**NANOG, Homeobox protein NANOG, Homo sapiens [Q9H9S0]**

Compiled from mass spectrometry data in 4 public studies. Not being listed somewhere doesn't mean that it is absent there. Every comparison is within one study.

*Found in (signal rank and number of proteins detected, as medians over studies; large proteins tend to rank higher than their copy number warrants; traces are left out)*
- MDA-MB-231 cells: no. 4000 of 5900 (1 study)
- induced pluripotent stem cells: no. 5200 of 9600 (2 studies, 4400 to 5900)
- embryoid bodies: no. 5700 of 9500 (1 study)

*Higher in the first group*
- iPSC 201B7 vs parental dermal fibroblasts — human induced pluripotent stem cells 201B7 vs human dermal fibroblasts HDF1388 in culture — quantified only in iPSC (n=3)

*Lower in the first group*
- day 7 of neuronal induction vs undifferentiated iPSCs — human iPSC-derived cells carrying doxycycline-inducible NGN2, cultured feeder-free — quantified only in iPSC (n=3)
- day 14 of neuronal induction vs undifferentiated iPSCs — human iPSC-derived cells carrying doxycycline-inducible NGN2, cultured feeder-free — quantified only in iPSC (n=3)